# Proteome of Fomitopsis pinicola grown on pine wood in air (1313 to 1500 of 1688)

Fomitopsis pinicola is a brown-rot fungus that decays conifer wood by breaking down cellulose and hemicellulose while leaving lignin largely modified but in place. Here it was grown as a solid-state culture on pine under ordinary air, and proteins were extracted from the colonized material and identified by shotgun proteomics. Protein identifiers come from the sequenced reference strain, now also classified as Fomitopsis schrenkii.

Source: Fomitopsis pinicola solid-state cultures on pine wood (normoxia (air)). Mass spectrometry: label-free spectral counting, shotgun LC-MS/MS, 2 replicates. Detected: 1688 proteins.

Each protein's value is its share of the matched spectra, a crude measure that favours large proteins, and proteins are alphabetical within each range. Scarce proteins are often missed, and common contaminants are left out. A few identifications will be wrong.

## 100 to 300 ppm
  FOMPIDRAFT_1013115, Protein OS-9 homolog [S8ETC3]
  FOMPIDRAFT_1019415, Aminoglycoside phosphotransferase domain-containing protein [S8F0Y1]
  FOMPIDRAFT_1021153, Mitochondrial outer membrane transport complex Sam37/metaxin N-terminal domain-containing protein [S8EPK0]
  FOMPIDRAFT_1021915, Mitogen-activated protein kinase [S8ELN6]
  FOMPIDRAFT_1021929, FAD-binding PCMH-type domain-containing protein [S8FSP5]
  FOMPIDRAFT_1022699, C2H2-type domain-containing protein [S8FX19]
  FOMPIDRAFT_1022708, Iron-sulfur cluster assembly protein [S8EHS3]
  FOMPIDRAFT_1022928, Aromatic-L-amino-acid decarboxylase [S8FVR1]
  FOMPIDRAFT_1023104, Pre-mRNA-splicing factor CLF1 [S8EFA2]
  FOMPIDRAFT_1023270, Uncharacterized protein [S8EDQ6]
  FOMPIDRAFT_1023863, NFACT RNA-binding domain-containing protein [S8EAI2]
  FOMPIDRAFT_1024471, Ubiquitin carboxyl-terminal hydrolase [S8FKS9]
  FOMPIDRAFT_1024528, Type 2A phosphatase activator TIP41 [S8FKG7]
  FOMPIDRAFT_1024777, Oxysterol-binding protein [S8DZT2]
  FOMPIDRAFT_1025241, 3-methyl-2-oxobutanoate dehydrogenase (2-methylpropanoyl-transferring) [S8DW27]
  FOMPIDRAFT_1025852, FHA domain-containing protein [S8DRI4]
  FOMPIDRAFT_1025982, Mo25 protein [S8EZG6]
  FOMPIDRAFT_1026058, YMC020W-like alpha/beta hydrolase domain-containing protein [S8DN67]
  FOMPIDRAFT_1026064, Acetolactate synthase [S8DN20]
  FOMPIDRAFT_1026258, Mago nashi [S8DSS6]
  FOMPIDRAFT_1026639, Uncharacterized protein [S8DJP9]
  FOMPIDRAFT_1026862, Methionine aminopeptidase [S8ESV3]
  FOMPIDRAFT_1027396, DNA damage-binding protein 1 [S8EJ22]
  FOMPIDRAFT_1029615, Peptidase S9 prolyl oligopeptidase catalytic domain-containing protein [S8EA37]
  FOMPIDRAFT_1029701, Aminoglycoside phosphotransferase domain-containing protein [S8FJX8]
  FOMPIDRAFT_1029845, Protein kinase domain-containing protein [S8E8M3]
  FOMPIDRAFT_1030155, Zn(2)-C6 fungal-type domain-containing protein [S8ECK2]
  FOMPIDRAFT_1030243, ABC transporter domain-containing protein [S8E848]
  FOMPIDRAFT_1030349, GOLD domain-containing protein [S8FH54]
  FOMPIDRAFT_1031620, Uncharacterized protein [S8E448]
  FOMPIDRAFT_1032930, AB hydrolase-1 domain-containing protein [S8DPU8]
  FOMPIDRAFT_1034013, AP complex subunit beta [S8EPG5]
  FOMPIDRAFT_1037156, DNA repair protein RAD14 [S8E6W2]
  FOMPIDRAFT_1037232, Nudix hydrolase domain-containing protein [S8E6M2]
  FOMPIDRAFT_1037709, Succinate dehydrogenase [ubiquinone] cytochrome b small subunit [S8FHQ6]
  FOMPIDRAFT_1038167, carnosine N-methyltransferase [S8DT00]
  FOMPIDRAFT_1038194, Peptidase S9 prolyl oligopeptidase catalytic domain-containing protein [S8F3J7]
  FOMPIDRAFT_1039320, ADF-H domain-containing protein [S8FY92]
  FOMPIDRAFT_1039937, pH-response regulator protein palC [S8EMP8]
  FOMPIDRAFT_1040193, Carbohydrate kinase PfkB domain-containing protein [S8FRJ3]
  FOMPIDRAFT_1043404, GED domain-containing protein [S8F281]
  FOMPIDRAFT_1045269, Peptidase S9 prolyl oligopeptidase catalytic domain-containing protein [S8EM41]
  FOMPIDRAFT_1048652, Zn(2)-C6 fungal-type domain-containing protein [S8E8Z9]
  FOMPIDRAFT_1049508, Cryptic loci regulator 2 N-terminal domain-containing protein [S8FR59]
  FOMPIDRAFT_1058699, Uncharacterized protein [S8EJG0]
  FOMPIDRAFT_1062919, CRAL-TRIO domain-containing protein [S8DQQ0]
  FOMPIDRAFT_1112907, Protein kinase domain-containing protein [S8EIJ1]
  FOMPIDRAFT_1114298, Rhodanese domain-containing protein [S8EG88]
  FOMPIDRAFT_1115471, Protein DOM34 homolog [S8G023]
  FOMPIDRAFT_1117671, Acetylornithine transaminase [S8EE61]
  FOMPIDRAFT_1118258, diphthine methyl ester synthase [S8FW14]
  FOMPIDRAFT_1120533, homocitrate synthase [S8E9N9]
  FOMPIDRAFT_1121152, Mitochondrial import inner membrane translocase subunit TIM44 [S8ECS0]
  FOMPIDRAFT_1128638, ABC transporter domain-containing protein [S8DWH0]
  FOMPIDRAFT_1129502, Derlin [S8E0G9]
  FOMPIDRAFT_1131468, Replication factor C subunit 5 [S8F2B0]
  FOMPIDRAFT_1134046, BHLH domain-containing protein [S8EYB1]
  FOMPIDRAFT_1134729, Cytochrome P450 [S8F5U1]
  FOMPIDRAFT_1135839, RRM domain-containing protein [S8F3U4]
  FOMPIDRAFT_1136636, Protein YIF1 [S8EU73]
  FOMPIDRAFT_1141780, Cleft lip and palate transmembrane 1 [S8FQT0]
  FOMPIDRAFT_1148871, HECT-type E3 ubiquitin transferase [S8E131]
  FOMPIDRAFT_1153315, Nucleoporin protein Ndc1-Nup [S8F5Z5]
  FOMPIDRAFT_1155185, RRM domain-containing protein [S8G597]
  FOMPIDRAFT_1155708, MSP domain-containing protein [S8EIR8]
  FOMPIDRAFT_1155925, NudC domain-containing protein 1 [S8EJD4]
  FOMPIDRAFT_1156614, Methyltransferase [S8G2A2]
  FOMPIDRAFT_1162809, Pre-mRNA processing factor 4 (PRP4)-like domain-containing protein [S8FR69]
  FOMPIDRAFT_1164267, Protein kinase domain-containing protein [S8FBU3]
  FOMPIDRAFT_1168219, Nucleoside phosphorylase domain-containing protein [S8DXI0]
  FOMPIDRAFT_1168623, Enoyl reductase (ER) domain-containing protein [S8DW86]
  FOMPIDRAFT_1168750, PABS domain-containing protein [S8F9P5]
  FOMPIDRAFT_1169055, FAD dependent oxidoreductase domain-containing protein [S8DUY4]
  FOMPIDRAFT_1170528, AB hydrolase-1 domain-containing protein [S8F3A6]
  FOMPIDRAFT_124291, NAD-binding protein [S8DI04]
  FOMPIDRAFT_124622, NAD-binding protein [S8E8P0]
  FOMPIDRAFT_127432, Xylanolytic transcriptional activator regulatory domain-containing protein [S8F6I0]
  FOMPIDRAFT_130079, Uncharacterized protein [S8DZ55]
  FOMPIDRAFT_131114, Zinc-binding oxidoreductase [S8EZJ6]
  FOMPIDRAFT_146865, Acyltransferase [S8DL32]
  FOMPIDRAFT_148307, anthranilate synthase [S8FXJ1]
  FOMPIDRAFT_154300, Aconitate hydratase, mitochondrial [S8G1I2]
  FOMPIDRAFT_159288, NADHdehydrogenase [S8FLC7]
  FOMPIDRAFT_281600, Cupin type-1 domain-containing protein [S8EDF3]
  FOMPIDRAFT_38682, cAMP-dependent protein kinase [S8FM88]
  FOMPIDRAFT_57813, Short-chain dehydrogenase [S8F3L7]
  FOMPIDRAFT_82673, Cytolysin [S8E2V8]
  FOMPIDRAFT_91063, Cytochrome P450 [S8FNY4]
  FOMPIDRAFT_98500, COP9 signalosome complex subunit 4 [S8EFJ1]
  FOMPIDRAFT_99465, Multidrug resistance-associated ABC transporter [S8FL88]

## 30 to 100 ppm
  FOMPIDRAFT_101369, Elongator complex protein 1 [S8F4J4]
  FOMPIDRAFT_1016255, Aspartate-semialdehyde dehydrogenase [S8FRD2]
  FOMPIDRAFT_1021480, VWFA domain-containing protein [S8FVH9]
  FOMPIDRAFT_1021555, Uncharacterized protein [S8EQQ7]
  FOMPIDRAFT_1021681, NADH:ubiquinone oxidoreductase-like 20kDa subunit domain-containing protein [S8EIC3]
  FOMPIDRAFT_1021710, Uncharacterized protein [S8EPL3]
  FOMPIDRAFT_1022156, Phytocyanin domain-containing protein [S8EG36]
  FOMPIDRAFT_1022482, ATP synthase subunit d, mitochondrial [S8EIG5]
  FOMPIDRAFT_1022924, ADF-H domain-containing protein [S8FVP2]
  FOMPIDRAFT_1023012, THIF-type NAD/FAD binding fold domain-containing protein [S8EBG3]
  FOMPIDRAFT_1024329, Nucleosome assembly protein [S8FBV3]
  FOMPIDRAFT_1024347, Ras protein [S8E1S3]
  FOMPIDRAFT_1024590, Carboxypeptidase [S8FJR3]
  FOMPIDRAFT_1024593, Nuclear transport factor 2 [S8FAE3]
  FOMPIDRAFT_1024686, DUF6699 domain-containing protein [S8E4U0]
  FOMPIDRAFT_1025053, SURF4-domain-containing protein [S8DWD9]
  FOMPIDRAFT_1025353, DUF862-domain-containing protein [S8DVA1]
  FOMPIDRAFT_1025484, HTH La-type RNA-binding domain-containing protein [S8DSP1]
  FOMPIDRAFT_1025568, SET domain-containing protein [S8DRW4]
  FOMPIDRAFT_1026827, hydroxyacylglutathione hydrolase [S8FXU4]
  FOMPIDRAFT_1028166, Lethal giant larvae (Lgl)-like C-terminal domain-containing protein [S8EFK2]
  FOMPIDRAFT_1028464, Uncharacterized protein [S8EEY8]
  FOMPIDRAFT_1028755, USP domain-containing protein [S8FQD5]
  FOMPIDRAFT_1030871, Uncharacterized protein [S8E2Z9]
  FOMPIDRAFT_1031339, CobW/HypB/UreG nucleotide-binding domain-containing protein [S8E0C4]
  FOMPIDRAFT_1036173, Uncharacterized protein [S8E9S0]
  FOMPIDRAFT_1036195, Mg-dependent DNase [S8FJ95]
  FOMPIDRAFT_1038726, Fumarylacetoacetase-like C-terminal domain-containing protein [S8EZ30]
  FOMPIDRAFT_1042199, HCP-like protein [S8E1V3]
  FOMPIDRAFT_1045958, NAD(+) diphosphatase [S8G361]
  FOMPIDRAFT_1047103, Isochorismatase-like domain-containing protein [S8EIG1]
  FOMPIDRAFT_1047244, Endonuclease/exonuclease/phosphatase domain-containing protein [S8EE56]
  FOMPIDRAFT_1048583, C3H1-type domain-containing protein [S8EEV7]
  FOMPIDRAFT_1049856, Beta-hexosaminidase [S8E6K6]
  FOMPIDRAFT_1049984, Protein kinase domain-containing protein [S8E4W1]
  FOMPIDRAFT_1050053, AB hydrolase-1 domain-containing protein [S8E5K1]
  FOMPIDRAFT_1050441, Cullin family profile domain-containing protein [S8FDQ8]
  FOMPIDRAFT_1051978, N-acetyltransferase domain-containing protein [S8DXY6]
  FOMPIDRAFT_1055848, DUF985 domain-containing protein [S8DLE7]
  FOMPIDRAFT_1057572, Acyl-CoA dehydrogenase/oxidase C-terminal domain-containing protein [S8EQS4]
  FOMPIDRAFT_1058329, Sec39 domain-containing protein [S8G0W0]
  FOMPIDRAFT_1059065, assimilatory sulfite reductase (NADPH) [S8EE30]
  FOMPIDRAFT_1059226, Mitochondrial carrier [S8ECT7]
  FOMPIDRAFT_1062149, PITH domain-containing protein [S8DVU1]
  FOMPIDRAFT_1063457, Nicotinate phosphoribosyltransferase [S8EVB1]
  FOMPIDRAFT_1110699, Uncharacterized protein [S8EP50]
  FOMPIDRAFT_1111618, Hydantoin racemase [S8ELN1]
  FOMPIDRAFT_1113205, Copper transport protein [S8EK42]
  FOMPIDRAFT_1114932, Tip elongation aberrant protein 1 [S8EL50]
  FOMPIDRAFT_1115061, GroES-like protein [S8EKR1]
  FOMPIDRAFT_1119608, Galactose-1-phosphate uridylyltransferase [S8FUA2]
  FOMPIDRAFT_1122670, Trafficking protein particle complex subunit 11 domain-containing protein [S8FPV3]
  FOMPIDRAFT_1124732, F-box domain-containing protein [S8E3C9]
  FOMPIDRAFT_1125451, tripeptidyl-peptidase II [S8E669]
  FOMPIDRAFT_1128775, HotDog ACOT-type domain-containing protein [S8FFW1]
  FOMPIDRAFT_1128965, Amidohydrolase-related domain-containing protein [S8FFQ5]
  FOMPIDRAFT_1129619, RNA-dependent RNA polymerase [S8F561]
  FOMPIDRAFT_1132301, dihydroneopterin aldolase [S8F0X9]
  FOMPIDRAFT_1132627, DNA helicase [S8F9L6]
  FOMPIDRAFT_1132983, Dihydrolipoamide acetyltransferase component of pyruvate dehydrogenase complex [S8DP46]
  FOMPIDRAFT_1133249, Thioredoxin domain-containing protein [S8DNN9]
  FOMPIDRAFT_1134545, HSF-type DNA-binding domain-containing protein [S8EXQ7]
  FOMPIDRAFT_1134691, NADP-dependent oxidoreductase domain-containing protein [S8DNU1]
  FOMPIDRAFT_1135907, GST N-terminal domain-containing protein [S8DIZ0]
  FOMPIDRAFT_1135988, ThuA-like domain-containing protein [S8EV11]
  FOMPIDRAFT_1136249, Multidrug resistance-associated ABC transporter [S8EUQ7]
  FOMPIDRAFT_1136422, Signal recognition particle receptor subunit beta [S8DKM3]
  FOMPIDRAFT_1141437, Beta-trefoil DNA-binding domain-containing protein [S8EFX7]
  FOMPIDRAFT_1150347, CAAX prenyl protease [S8FEW6]
  FOMPIDRAFT_1154498, Sacsin/Nov domain-containing protein [S8ELB9]
  FOMPIDRAFT_1157356, Uncharacterized protein [S8G1V2]
  FOMPIDRAFT_1157498, ribose-phosphate diphosphokinase [S8EJD5]
  FOMPIDRAFT_1160610, CoA-transferase family III [S8EFU4]
  FOMPIDRAFT_1166908, NAD-binding protein [S8DUX9]
  FOMPIDRAFT_1167087, MTHFR SAM-binding regulatory domain-containing protein [S8F566]
  FOMPIDRAFT_1167486, Signal peptidase complex catalytic subunit SEC11 [S8DZ08]
  FOMPIDRAFT_1168066, Peptidase C14 caspase domain-containing protein [S8DXS7]
  FOMPIDRAFT_1169433, non-specific serine/threonine protein kinase [S8DMV6]
  FOMPIDRAFT_127752, Seipin [S8G0J9]
  FOMPIDRAFT_129733, Glucose-methanol-choline oxidoreductase N-terminal domain-containing protein [S8F520]
  FOMPIDRAFT_130646, Uncharacterized protein [S8DWJ8]
  FOMPIDRAFT_142480, FAD/NAD-binding domain-containing protein [S8FFS6]
  FOMPIDRAFT_147836, CNH domain-containing protein [S8G638]
  FOMPIDRAFT_150781, Dynein heavy chain, cytoplasmic [S8DMC6]
  FOMPIDRAFT_152547, NAD-binding protein [S8DP35]
  FOMPIDRAFT_157932, Histone chaperone RTT106/FACT complex subunit SPT16-like middle domain-containing protein [S8DKW7]
  FOMPIDRAFT_158970, non-specific serine/threonine protein kinase [S8G4B8]
  FOMPIDRAFT_159947, GH16 domain-containing protein [S8ECG5]
  FOMPIDRAFT_38782, Cytochrome P450 [S8EK59]
  FOMPIDRAFT_45214, NAD-binding protein [S8E8I8]
  FOMPIDRAFT_50495, Dolichyl-phosphate-mannose--protein mannosyltransferase [S8DNP7]
  FOMPIDRAFT_62080, Glycoside hydrolase family 92 protein [S8F5G2]
  FOMPIDRAFT_73734, DUF1295-domain-containing protein [S8FH14]
  FOMPIDRAFT_85367, UFD1-domain-containing protein [S8F9Y9]
  FOMPIDRAFT_86402, amidase [S8DNA7]
  FOMPIDRAFT_93426, FAD dependent oxidoreductase domain-containing protein [S8DNT0]
  FOMPIDRAFT_95982, NADP-dependent oxidoreductase domain-containing protein [S8EV92]
  FOMPIDRAFT_97135, chitinase [S8E6T2]